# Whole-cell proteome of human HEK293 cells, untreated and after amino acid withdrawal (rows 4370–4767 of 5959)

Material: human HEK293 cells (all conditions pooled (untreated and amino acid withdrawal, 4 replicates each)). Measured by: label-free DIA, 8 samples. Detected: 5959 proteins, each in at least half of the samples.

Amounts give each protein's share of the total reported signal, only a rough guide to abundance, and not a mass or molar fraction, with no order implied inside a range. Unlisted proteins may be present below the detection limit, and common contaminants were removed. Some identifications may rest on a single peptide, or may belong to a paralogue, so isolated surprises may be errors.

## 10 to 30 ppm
ABHD14B (Putative protein-lysine deacylase ABHD14B) [Q96IU4]; ABLIM1 (Actin-binding LIM protein 1) [O14639]; ACBD5 (Acyl-CoA-binding domain-containing protein 5) [Q5T8D3]; ACSS1 (Acetyl-coenzyme A synthetase 2-like, mitochondrial) [Q9NUB1]; ACTMAP (Actin maturation protease) [Q5BKX5]; ACTR1B (Beta-centractin) [P42025]; AKAP10 (A-kinase anchor protein 10, mitochondrial) [O43572]; AKAP17A (A-kinase anchor protein 17A) [Q02040]; ALDH5A1 (Succinate-semialdehyde dehydrogenase, mitochondrial) [P51649]; ALG1 (Chitobiosyldiphosphodolichol beta-mannosyltransferase) [Q9BT22]; ALG8 (Dolichyl pyrophosphate Glc1Man9GlcNAc2 alpha-1,3-glucosyltransferase) [Q9BVK2]; ALG9 (Alpha-1,2-mannosyltransferase ALG9) [Q9H6U8]; ANKRD27 (Ankyrin repeat domain-containing protein 27) [Q96NW4]; ANKS1A (Ankyrin repeat and SAM domain-containing protein 1A) [Q92625]; AP1G2 (AP-1 complex subunit gamma-like 2) [O75843]; AP1S2 (AP-1 complex subunit sigma-2) [P56377]; APC (Adenomatous polyposis coli protein) [P25054]; ARFGAP3 (ADP-ribosylation factor GTPase-activating protein 3) [Q9NP61]; ARHGAP29 (Rho GTPase-activating protein 29) [Q52LW3]; ARID4B (AT-rich interactive domain-containing protein 4B) [Q4LE39]; ARL2BP (ADP-ribosylation factor-like protein 2-binding protein) [Q9Y2Y0]; ARMC10 (Armadillo repeat-containing protein 10) [Q8N2F6]; ARMCX3 (Armadillo repeat-containing X-linked protein 3) [Q9UH62]; ARNT (Aryl hydrocarbon receptor nuclear translocator) [P27540]; ARRB1 (Beta-arrestin-1) [P49407]; AS3MT (Arsenite methyltransferase) [Q9HBK9]; ASPH (Aspartyl/asparaginyl beta-hydroxylase) [Q12797].
ATAD2B (ATPase family AAA domain-containing protein 2B) [Q9ULI0]; ATF7 (Cyclic AMP-dependent transcription factor ATF-7) [P17544]; ATG4B (Cysteine protease ATG4B) [Q9Y4P1]; ATG4C (Cysteine protease ATG4C) [Q96DT6]; ATP6AP2 (Renin receptor) [O75787]; ATP6V0A2 (V-type proton ATPase 116 kDa subunit a 2) [Q9Y487]; AVL9 (Late secretory pathway protein AVL9 homolog) [Q8NBF6]; B2M (Beta-2-microglobulin) [P61769]; B4GALT1 (Beta-1,4-galactosyltransferase 1) [P15291]; BCKDHA (2-oxoisovalerate dehydrogenase subunit alpha, mitochondrial) [P12694]; BCKDK (Branched-chain alpha-ketoacid dehydrogenase kinase) [O14874]; BECN1 (Beclin-1) [Q14457]; BIN1 (Myc box-dependent-interacting protein 1) [O00499]; BLOC1S5 (Biogenesis of lysosome-related organelles complex 1 subunit 5) [Q8TDH9]; BLOC1S6 (Biogenesis of lysosome-related organelles complex 1 subunit 6) [Q9UL45]; BORCS5 (BLOC-1-related complex subunit 5) [Q969J3]; BORCS6 (BLOC-1-related complex subunit 6) [Q96GS4]; BORCS7 (BLOC-1-related complex subunit 7) [Q96B45]; C11orf68 (UPF0696 protein C11orf68) [Q9H3H3]; C19orf47 (Uncharacterized protein C19orf47) [Q8N9M1]; C9orf50 (Uncharacterized protein C9orf50) [Q5SZB4]; CACNB3 (Voltage-dependent L-type calcium channel subunit beta-3) [P54284]; CACTIN (Splicing factor Cactin) [Q8WUQ7]; CAMK2G (Calcium/calmodulin-dependent protein kinase type II subunit gamma) [Q13555]; CAMSAP2 (Calmodulin-regulated spectrin-associated protein 2) [Q08AD1]; CBX2 (Chromobox protein homolog 2) [Q14781]; CBX6 (Chromobox protein homolog 6) [O95503].
CC2D1B (Coiled-coil and C2 domain-containing protein 1B) [Q5T0F9]; CCDC28A (Coiled-coil domain-containing protein 28A) [Q8IWP9]; CCDC51 (Mitochondrial potassium channel) [Q96ER9]; CCDC85C (Coiled-coil domain-containing protein 85C) [A6NKD9]; CCNB2 (G2/mitotic-specific cyclin-B2) [O95067]; CCNL2 (Cyclin-L2) [Q96S94]; CCZ1B/CCZ1 (Vacuolar fusion protein CCZ1 homolog B) [P86790]; CD46 (Membrane cofactor protein) [P15529]; CD99 (CD99 antigen) [P14209]; CD99L2 (CD99 antigen-like protein 2) [Q8TCZ2]; CDC42BPB (Serine/threonine-protein kinase MRCK beta) [Q9Y5S2]; CDC6 (Cell division control protein 6 homolog) [Q99741]; CDKAL1 (Threonylcarbamoyladenosine tRNA methylthiotransferase) [Q5VV42]; CENPB (Major centromere autoantigen B) [P07199]; CEP192 (Centrosomal protein of 192 kDa) [Q8TEP8]; CEP97 (Centrosomal protein of 97 kDa) [Q8IW35]; CHCHD5 (Coiled-coil-helix-coiled-coil-helix domain-containing protein 5) [Q9BSY4]; CHCHD6 (MICOS complex subunit MIC25) [Q9BRQ6]; CHURC1 (Protein Churchill) [Q8WUH1]; CIC (Protein capicua homolog) [Q96RK0]; CIR1 (Corepressor interacting with RBPJ 1) [Q86X95]; CLIP1 (CAP-Gly domain-containing linker protein 1) [P30622]; CLN5 (Bis(monoacylglycero)phosphate synthase CLN5) [O75503]; COA4 (Cytochrome c oxidase assembly factor 4 homolog, mitochondrial) [Q9NYJ1]; COG2 (Conserved oligomeric Golgi complex subunit 2) [Q14746]; COG4 (Conserved oligomeric Golgi complex subunit 4) [Q9H9E3]; COG5 (Conserved oligomeric Golgi complex subunit 5) [Q9UP83].
COMMD3 (COMM domain-containing protein 3) [Q9UBI1]; COMMD5 (COMM domain-containing protein 5) [Q9GZQ3]; COQ3 (Ubiquinone biosynthesis O-methyltransferase, mitochondrial) [Q9NZJ6]; CST3 (Cystatin-C) [P01034]; CTNS (Cystinosin) [O60931]; CTU1 (Cytoplasmic tRNA 2-thiolation protein 1) [Q7Z7A3]; CTU2 (Cytoplasmic tRNA 2-thiolation protein 2) [Q2VPK5]; CUEDC2 (CUE domain-containing protein 2) [Q9H467]; CWC25 (Pre-mRNA-splicing factor CWC25 homolog) [Q9NXE8]; CYTH3 (Cytohesin-3) [O43739]; DCP1B (mRNA-decapping enzyme 1B) [Q8IZD4]; DENND6A (Protein DENND6A) [Q8IWF6]; DHDDS (Dehydrodolichyl diphosphate synthase complex subunit DHDDS) [Q86SQ9]; DIAPH2 (Protein diaphanous homolog 2) [O60879]; DIP2A (Disco-interacting protein 2 homolog A) [Q14689]; DNAAF2 (Protein kintoun) [Q9NVR5]; DNMT3A (DNA (cytosine-5)-methyltransferase 3A) [Q9Y6K1]; DOCK11 (Dedicator of cytokinesis protein 11) [Q5JSL3]; DSN1 (Kinetochore-associated protein DSN1 homolog) [Q9H410]; DVL1 (Segment polarity protein dishevelled homolog DVL-1) [O14640]; DYM (Dymeclin) [Q7RTS9]; DYNLT3 (Dynein light chain Tctex-type 3) [P51808]; EAF1 (ELL-associated factor 1) [Q96JC9]; EBP (3-beta-hydroxysteroid-Delta(8),Delta(7)-isomerase) [Q15125]; ECSIT (Evolutionarily conserved signaling intermediate in Toll pathway, mitochondrial) [Q9BQ95]; EEF2K (Eukaryotic elongation factor 2 kinase) [O00418]; EFNB1 (Ephrin-B1) [P98172].
ELAVL2 (ELAV-like protein 2) [Q12926]; ELF1 (ETS-related transcription factor Elf-1) [P32519]; ELL (RNA polymerase II elongation factor ELL) [P55199]; EML1 (Echinoderm microtubule-associated protein-like 1) [O00423]; EPB41L5 (Band 4.1-like protein 5) [Q9HCM4]; ERCC1 (DNA excision repair protein ERCC-1) [P07992]; ERG28 (Ergosterol biosynthetic protein 28 homolog) [Q9UKR5]; EZH1 (Histone-lysine N-methyltransferase EZH1) [Q92800]; FAM118A (Protein FAM118A) [Q9NWS6]; FAM177A1 (Protein FAM177A1) [Q8N128]; FAM76B (Protein FAM76B) [Q5HYJ3]; FBXW11 (F-box/WD repeat-containing protein 11) [Q9UKB1]; FHIP2A (FHF complex subunit HOOK interacting protein 2A) [Q5W0V3]; FKBP7 (Peptidyl-prolyl cis-trans isomerase FKBP7) [Q9Y680]; FKRP (Ribitol 5-phosphate transferase FKRP) [Q9H9S5]; FNBP1 (Formin-binding protein 1) [Q96RU3]; FNTB (Protein farnesyltransferase subunit beta) [P49356]; FOCAD (Focadhesin) [Q5VW36]; FOXC1 (Forkhead box protein C1) [Q12948]; FRYL (Protein furry homolog-like) [O94915]; FSTL1 (Follistatin-related protein 1) [Q12841]; FUNDC2 (FUN14 domain-containing protein 2) [Q9BWH2]; GAN (Gigaxonin) [Q9H2C0]; GATA6 (Transcription factor GATA-6) [Q92908]; GIPC2 (PDZ domain-containing protein GIPC2) [Q8TF65]; GK/GK3 (Glycerol kinase) [P32189]; GLMP (Glycosylated lysosomal membrane protein) [Q8WWB7].
GNB4 (Guanine nucleotide-binding protein subunit beta-4) [Q9HAV0]; GPCPD1 (Glycerophosphocholine phosphodiesterase GPCPD1) [Q9NPB8]; GSTK1 (Glutathione S-transferase kappa 1) [Q9Y2Q3]; GTF2E2 (Transcription initiation factor IIE subunit beta) [P29084]; GTF2H4 (General transcription factor IIH subunit 4) [Q92759]; GTPBP8 (GTP-binding protein 8) [Q8N3Z3]; GUF1 (Translation factor GUF1, mitochondrial) [Q8N442]; HAUS3 (HAUS augmin-like complex subunit 3) [Q68CZ6]; HAUS7 (HAUS augmin-like complex subunit 7) [Q99871]; HAUS8 (HAUS augmin-like complex subunit 8) [Q9BT25]; HDAC8 (Histone deacetylase 8) [Q9BY41]; HDHD3 (Haloacid dehalogenase-like hydrolase domain-containing protein 3) [Q9BSH5]; HEATR6 (HEAT repeat-containing protein 6) [Q6AI08]; HELZ (Probable helicase with zinc finger domain) [P42694]; HERC2 (E3 ubiquitin-protein ligase HERC2) [O95714]; HERC4 (Probable E3 ubiquitin-protein ligase HERC4) [Q5GLZ8]; HIF1AN (Hypoxia-inducible factor 1-alpha inhibitor) [Q9NWT6]; HINT2 (Adenosine 5'-monophosphoramidase HINT2) [Q9BX68]; HINT3 (Adenosine 5'-monophosphoramidase HINT3) [Q9NQE9]; HIP1R (Huntingtin-interacting protein 1-related protein) [O75146]; HLA-B (HLA class I histocompatibility antigen, B alpha chain) [P01889]; HMBOX1 (Homeobox-containing protein 1) [Q6NT76]; HOMER2 (Homer protein homolog 2) [Q9NSB8]; HPS6 (BLOC-2 complex member HPS6) [Q86YV9]; HSPA1L (Heat shock 70 kDa protein 1-like) [P34931]; HUS1 (Checkpoint protein HUS1) [O60921]; IBTK (Inhibitor of Bruton tyrosine kinase) [Q9P2D0].
ID4 (DNA-binding protein inhibitor ID-4) [P47928]; IGF1R (Insulin-like growth factor 1 receptor) [P08069]; ILRUN (Protein ILRUN) [Q9H6K1]; INPPL1 (Phosphatidylinositol 3,4,5-trisphosphate 5-phosphatase 2) [O15357]; IPO13 (Importin-13) [O94829]; IQGAP3 (Ras GTPase-activating-like protein IQGAP3) [Q86VI3]; ISCA2 (Iron-sulfur cluster assembly 2 homolog, mitochondrial) [Q86U28]; ITGA2 (Integrin alpha-2) [P17301]; JMJD4 (2-oxoglutarate and iron-dependent oxygenase JMJD4) [Q9H9V9]; JMY (Junction-mediating and -regulatory protein) [Q8N9B5]; KAT2A (Histone acetyltransferase KAT2A) [Q92830]; KCTD3 (BTB/POZ domain-containing protein KCTD3) [Q9Y597]; KDM1B (Lysine-specific histone demethylase 2) [Q8NB78]; KDSR (3-ketodihydrosphingosine reductase) [Q06136]; KIAA2013 (Uncharacterized protein KIAA2013) [Q8IYS2]; KIF18B (Kinesin-like protein KIF18B) [Q86Y91]; KIF20B (Kinesin-like protein KIF20B) [Q96Q89]; KIF5C (Kinesin heavy chain isoform 5C) [O60282]; KIF7 (Kinesin-like protein KIF7) [Q2M1P5]; KIFAP3 (Kinesin-associated protein 3) [Q92845]; KLC4 (Kinesin light chain 4) [Q9NSK0]; KLF3 (Krueppel-like factor 3) [P57682]; KLHL13 (Kelch-like protein 13) [Q9P2N7]; L2HGDH (L-2-hydroxyglutarate dehydrogenase, mitochondrial) [Q9H9P8]; L3MBTL2 (Lethal(3)malignant brain tumor-like protein 2) [Q969R5]; LEF1 (Lymphoid enhancer-binding factor 1) [Q9UJU2]; LENG1 (Leukocyte receptor cluster member 1) [Q96BZ8].
LRRC1 (Leucine-rich repeat-containing protein 1) [Q9BTT6]; LRRC41 (Leucine-rich repeat-containing protein 41) [Q15345]; LRRC8A (Volume-regulated anion channel subunit LRRC8A) [Q8IWT6]; LRSAM1 (E3 ubiquitin-protein ligase LRSAM1) [Q6UWE0]; MAEA (E3 ubiquitin-protein transferase MAEA) [Q7L5Y9]; MAGI3 (Membrane-associated guanylate kinase, WW and PDZ domain-containing protein 3) [Q5TCQ9]; MAP2K6 (Dual specificity mitogen-activated protein kinase kinase 6) [P52564]; MAPK9 (Mitogen-activated protein kinase 9) [P45984]; MAPKAPK3 (MAP kinase-activated protein kinase 3) [Q16644]; MAPRE3 (Microtubule-associated protein RP/EB family member 3) [Q9UPY8]; MASTL (Serine/threonine-protein kinase greatwall) [Q96GX5]; MAU2 (MAU2 chromatid cohesion factor homolog) [Q9Y6X3]; MCCC2 (Methylcrotonoyl-CoA carboxylase beta chain, mitochondrial) [Q9HCC0]; MCFD2 (Multiple coagulation factor deficiency protein 2) [Q8NI22]; MCOLN3 (Mucolipin-3) [Q8TDD5]; MECR (Enoyl-[acyl-carrier-protein] reductase, mitochondrial) [Q9BV79]; MEF2A (Myocyte-specific enhancer factor 2A) [Q02078]; MFN1 (Mitofusin-1) [Q8IWA4]; MIA2 (Melanoma inhibitory activity protein 2) [Q96PC5]; MIDEAS (Mitotic deacetylase-associated SANT domain protein) [Q6PJG2]; MIS18A (Protein Mis18-alpha) [Q9NYP9]; MKLN1 (Muskelin) [Q9UL63]; MKRN1 (E3 ubiquitin-protein ligase makorin-1) [Q9UHC7]; MMGT1 (ER membrane protein complex subunit 5) [Q8N4V1]; MND1 (Meiotic nuclear division protein 1 homolog) [Q9BWT6]; MOB2 (MOB kinase activator 2) [Q70IA6]; MPP2 (MAGUK p55 subfamily member 2) [Q14168].
MRPL33 (Large ribosomal subunit protein bL33m) [O75394]; MRTFB (Myocardin-related transcription factor B) [Q9ULH7]; MTERF4 (Transcription termination factor 4, mitochondrial) [Q7Z6M4]; MTF2 (Metal-response element-binding transcription factor 2) [Q9Y483]; MTX3 (Metaxin-3) [Q5HYI7]; MYC (Myc proto-oncogene protein) [P01106]; MYO18A (Unconventional myosin-XVIIIa) [Q92614]; MYO5A (Unconventional myosin-Va) [Q9Y4I1]; MZT1 (Mitotic-spindle organizing protein 1) [Q08AG7]; NABP2 (SOSS complex subunit B1) [Q9BQ15]; NAGA (Alpha-N-acetylgalactosaminidase) [P17050]; NDUFS6 (NADH dehydrogenase [ubiquinone] iron-sulfur protein 6, mitochondrial) [O75380]; NEDD4 (E3 ubiquitin-protein ligase NEDD4) [P46934]; NEMF (Ribosome quality control complex subunit NEMF) [O60524]; NEURL4 (Neuralized-like protein 4) [Q96JN8]; NFYA (Nuclear transcription factor Y subunit alpha) [P23511]; NHEJ1 (Non-homologous end-joining factor 1) [Q9H9Q4]; NHERF2 (Na(+)/H(+) exchange regulatory cofactor NHE-RF2) [Q15599]; NIPSNAP1 (Protein NipSnap homolog 1) [Q9BPW8]; NIT1 (Deaminated glutathione amidase) [Q86X76]; NOTCH2 (Neurogenic locus notch homolog protein 2) [Q04721]; NR2C2 (Nuclear receptor subfamily 2 group C member 2) [P49116]; NR3C1 (Glucocorticoid receptor) [P04150]; NRDE2 (Nuclear exosome regulator NRDE2) [Q9H7Z3]; NSMCE1 (Non-structural maintenance of chromosomes element 1 homolog) [Q8WV22]; NSUN4 (5-cytosine rRNA methyltransferase NSUN4) [Q96CB9]; NTHL1 (Endonuclease III-like protein 1) [P78549].
ORC6 (Origin recognition complex subunit 6) [Q9Y5N6]; OXR1 (Oxidation resistance protein 1) [Q8N573]; PAIP2 (Polyadenylate-binding protein-interacting protein 2) [Q9BPZ3]; PANK2 (Pantothenate kinase 2, mitochondrial) [Q9BZ23]; PARP2 (Poly [ADP-ribose] polymerase 2) [Q9UGN5]; PBX2 (Pre-B-cell leukemia transcription factor 2) [P40425]; PC (Pyruvate carboxylase, mitochondrial) [P11498]; PCGF6 (Polycomb group RING finger protein 6) [Q9BYE7]; PCYT2 (Ethanolamine-phosphate cytidylyltransferase) [Q99447]; PDF (Peptide deformylase, mitochondrial) [Q9HBH1]; PDZD8 (PDZ domain-containing protein 8) [Q8NEN9]; PFN3 (Profilin-3) [P60673]; PHKB (Phosphorylase b kinase regulatory subunit beta) [Q93100]; PI4K2A (Phosphatidylinositol 4-kinase type 2-alpha) [Q9BTU6]; PIAS1 (E3 SUMO-protein ligase PIAS1) [O75925]; PIP4P1 (Type 1 phosphatidylinositol 4,5-bisphosphate 4-phosphatase) [Q86T03]; PKN3 (Serine/threonine-protein kinase N3) [Q6P5Z2]; PLEKHG3 (Pleckstrin homology domain-containing family G member 3) [A1L390]; PLXNA1 (Plexin-A1) [Q9UIW2]; PMF1 (Polyamine-modulated factor 1) [Q6P1K2]; PML (Protein PML) [P29590]; POLB (DNA polymerase beta) [P06746]; POLR3D (DNA-directed RNA polymerase III subunit RPC4) [P05423]; POM121 (Nuclear envelope pore membrane protein POM 121) [Q96HA1]; PPCDC (Phosphopantothenoylcysteine decarboxylase) [Q96CD2]; PPFIBP1 (Liprin-beta-1) [Q86W92]; PPIP5K2 (Inositol hexakisphosphate and diphosphoinositol-pentakisphosphate kinase 2) [O43314].
PRKAB1 (5'-AMP-activated protein kinase subunit beta-1) [Q9Y478]; PRKAR2B (cAMP-dependent protein kinase type II-beta regulatory subunit) [P31323]; PRKCA (Protein kinase C alpha type) [P17252]; PROSER2 (Proline and serine-rich protein 2) [Q86WR7]; PRR12 (Proline-rich protein 12) [Q9ULL5]; PSMG4 (Proteasome assembly chaperone 4) [Q5JS54]; PTDSS1 (Phosphatidylserine synthase 1) [P48651]; PTGR3 (Prostaglandin reductase 3) [Q8N4Q0]; PUS3 (tRNA pseudouridine(38/39) synthase) [Q9BZE2]; PXN (Paxillin) [P49023]; PYGO2 (Pygopus homolog 2) [Q9BRQ0]; QRSL1 (Glutamyl-tRNA(Gln) amidotransferase subunit A, mitochondrial) [Q9H0R6]; R3HCC1 (R3H and coiled-coil domain-containing protein 1) [Q9Y3T6]; RAB12 (Ras-related protein Rab-12) [Q6IQ22]; RABGAP1L (Rab GTPase-activating protein 1-like) [Q5R372]; RAD51 (DNA repair protein RAD51 homolog 1) [Q06609]; RAD51C (DNA repair protein RAD51 homolog 3) [O43502]; RAD54L (DNA repair and recombination protein RAD54-like) [Q92698]; RALGAPA1 (Ral GTPase-activating protein subunit alpha-1) [Q6GYQ0]; RAPGEF6 (Rap guanine nucleotide exchange factor 6) [Q8TEU7]; RBM45 (RNA-binding protein 45) [Q8IUH3]; RDH14 (Retinol dehydrogenase 14) [Q9HBH5]; RHOT1 (Mitochondrial Rho GTPase 1) [Q8IXI2]; RICTOR (Rapamycin-insensitive companion of mTOR) [Q6R327]; RLF (Zinc finger protein Rlf) [Q13129]; RMC1 (Regulator of MON1-CCZ1 complex) [Q96DM3]; RNF169 (E3 ubiquitin-protein ligase RNF169) [Q8NCN4].
RNF7 (RING-box protein 2) [Q9UBF6]; ROCK1 (Rho-associated protein kinase 1) [Q13464]; ROMO1 (Reactive oxygen species modulator 1) [P60602]; RUFY3 (Protein RUFY3) [Q7L099]; RUSC1 (AP-4 complex accessory subunit RUSC1) [Q9BVN2]; RXRB (Retinoic acid receptor RXR-beta) [P28702]; RYBP (RING1 and YY1-binding protein) [Q8N488]; SAC3D1 (SAC3 domain-containing protein 1) [A6NKF1]; SAPCD2 (Suppressor APC domain-containing protein 2) [Q86UD0]; SEL1L (Protein sel-1 homolog 1) [Q9UBV2]; SEPTIN6 (Septin-6) [Q14141]; SETX (Probable helicase senataxin) [Q7Z333]; SFXN2 (Sideroflexin-2) [Q96NB2]; SFXN4 (Sideroflexin-4) [Q6P4A7]; SHC1 (SHC-transforming protein 1) [P29353]; SIGMAR1 (Sigma non-opioid intracellular receptor 1) [Q99720]; SIKE1 (Suppressor of IKBKE 1) [Q9BRV8]; SKA1 (SKA complex subunit 1) [Q96BD8]; SKA2 (Spindle and kinetochore-associated protein 2) [Q8WVK7]; SLC12A9 (Solute carrier family 12 member 9) [Q9BXP2]; SLC19A1 (Reduced folate transporter) [P41440]; SLC25A19 (Mitochondrial thiamine pyrophosphate carrier) [Q9HC21]; SLC35E1 (Solute carrier family 35 member E1) [Q96K37]; SLC39A10 (Zinc transporter ZIP10) [Q9ULF5]; SLC4A7 (Sodium bicarbonate cotransporter 3) [Q9Y6M7]; SLC7A6OS (Probable RNA polymerase II nuclear localization protein SLC7A6OS) [Q96CW6]; SLMAP (Sarcolemmal membrane-associated protein) [Q14BN4].
SMAD1 (Mothers against decapentaplegic homolog 1) [Q15797]; SMG1 (Serine/threonine-protein kinase SMG1) [Q96Q15]; SOS1 (Son of sevenless homolog 1) [Q07889]; SPATS2 (Spermatogenesis-associated serine-rich protein 2) [Q86XZ4]; SQLE (Squalene monooxygenase) [Q14534]; SRGAP2 (SLIT-ROBO Rho GTPase-activating protein 2) [O75044]; STK17B (Serine/threonine-protein kinase 17B) [O94768]; STK38L (Serine/threonine-protein kinase 38-like) [Q9Y2H1]; STX10 (Syntaxin-10) [O60499]; STXBP4 (Syntaxin-binding protein 4) [Q6ZWJ1]; SUFU (Suppressor of fused homolog) [Q9UMX1]; SUPT7L (STAGA complex 65 subunit gamma) [O94864]; TAF1C (TATA box-binding protein-associated factor RNA polymerase I subunit C) [Q15572]; TANC1 (Protein TANC1) [Q9C0D5]; TANGO6 (Transport and Golgi organization protein 6 homolog) [Q9C0B7]; TBPL1 (TATA box-binding protein-like 1) [P62380]; TDRP (Testis development-related protein) [Q86YL5]; TEAD1 (Transcriptional enhancer factor TEF-1) [P28347]; TEX264 (Testis-expressed protein 264) [Q9Y6I9]; TIMMDC1 (Complex I assembly factor TIMMDC1, mitochondrial) [Q9NPL8]; TMED1 (Transmembrane emp24 domain-containing protein 1) [Q13445]; TMEM115 (Transmembrane protein 115) [Q12893]; TMEM214 (Transmembrane protein 214) [Q6NUQ4]; TMEM242 (Transmembrane protein 242) [Q9NWH2]; TMT1A (Thiol S-methyltransferase TMT1A) [Q9H8H3]; TMTC3 (Protein O-mannosyl-transferase TMTC3) [Q6ZXV5]; TNRC6A (Trinucleotide repeat-containing gene 6A protein) [Q8NDV7].
TNRC6B (Trinucleotide repeat-containing gene 6B protein) [Q9UPQ9]; TRAF4 (TNF receptor-associated factor 4) [Q9BUZ4]; TRAPPC11 (Trafficking protein particle complex subunit 11) [Q7Z392]; TRAPPC12 (Trafficking protein particle complex subunit 12) [Q8WVT3]; TRAPPC2/TRAPPC2B (Trafficking protein particle complex subunit 2) [P0DI81]; TRIO (Triple functional domain protein) [O75962]; TRIP11 (Thyroid receptor-interacting protein 11) [Q15643]; TRMU (Mitochondrial tRNA-specific 2-thiouridylase 1) [O75648]; TSEN2 (tRNA-splicing endonuclease subunit Sen2) [Q8NCE0]; TSEN54 (tRNA-splicing endonuclease subunit Sen54) [Q7Z6J9]; TSPO (Translocator protein) [P30536]; TTC28 (Tetratricopeptide repeat protein 28) [Q96AY4]; TUSC1 (Tumor suppressor candidate gene 1 protein) [Q2TAM9]; UAP1L1 (UDP-N-acetylhexosamine pyrophosphorylase-like protein 1) [Q3KQV9]; UBAC2 (Ubiquitin-associated domain-containing protein 2) [Q8NBM4]; UBAP1 (Ubiquitin-associated protein 1) [Q9NZ09]; UBE2B (Ubiquitin-conjugating enzyme E2 B) [P63146]; UBP1 (Upstream-binding protein 1) [Q9NZI7]; UBR1 (E3 ubiquitin-protein ligase UBR1) [Q8IWV7]; UBR2 (E3 ubiquitin-protein ligase UBR2) [Q8IWV8]; UBXN4 (UBX domain-containing protein 4) [Q92575]; UIMC1 (BRCA1-A complex subunit RAP80) [Q96RL1]; UNK (RING finger protein unkempt homolog) [Q9C0B0]; UPRT (Uracil phosphoribosyltransferase homolog) [Q96BW1]; UQCC1 (Ubiquinol-cytochrome c reductase complex assembly factor 1) [Q9NVA1]; UQCC4 (Ubiquinol-cytochrome c reductase complex assembly factor 4) [Q4G0I0]; USP38 (Ubiquitin carboxyl-terminal hydrolase 38) [Q8NB14].
USP46 (Ubiquitin carboxyl-terminal hydrolase 46) [P62068]; USP54 (Ubiquitin carboxyl-terminal hydrolase 54) [Q70EL1]; VPS39 (Vam6/Vps39-like protein) [Q96JC1]; WASHC3 (WASH complex subunit 3) [Q9Y3C0]; WDR41 (WD repeat-containing protein 41) [Q9HAD4]; WDR47 (WD repeat-containing protein 47) [O94967]; WDR54 (WD repeat-containing protein 54) [Q9H977]; WDR59 (GATOR2 complex protein WDR59) [Q6PJI9]; WDR76 (WD repeat-containing protein 76) [Q9H967]; YIPF5 (Protein YIPF5) [Q969M3]; ZCCHC4 (rRNA N(6)-adenosine-methyltransferase ZCCHC4) [Q9H5U6]; ZCRB1 (Zinc finger CCHC-type and RNA-binding motif-containing protein 1) [Q8TBF4]; ZEB1 (Zinc finger E-box-binding homeobox 1) [P37275]; ZHX1 (Zinc fingers and homeoboxes protein 1) [Q9UKY1]; ZNF148 (Zinc finger protein 148) [Q9UQR1]; ZNF700 (Zinc finger protein 700) [Q9H0M5]; ZNF703 (Zinc finger protein 703) [Q9H7S9]; ZNF787 (Zinc finger protein 787) [Q6DD87]; ZNF830 (Zinc finger protein 830) [Q96NB3]; ZYG11B (Protein zyg-11 homolog B) [Q9C0D3].